# OsJ_30293 Signal peptidase complex subunit 3 in Oryza sativa [A0A8J8XUN0]

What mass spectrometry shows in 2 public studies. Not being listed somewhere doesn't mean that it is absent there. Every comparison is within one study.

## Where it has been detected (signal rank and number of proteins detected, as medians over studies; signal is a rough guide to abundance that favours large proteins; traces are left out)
* seed | #690 of 6000 (1 study)
* leaf | #2200 of 7700 (2 studies, 1600 to 2900)

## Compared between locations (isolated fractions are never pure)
* Oryza sativa; seed vs leaf: 3.2x higher (n=3)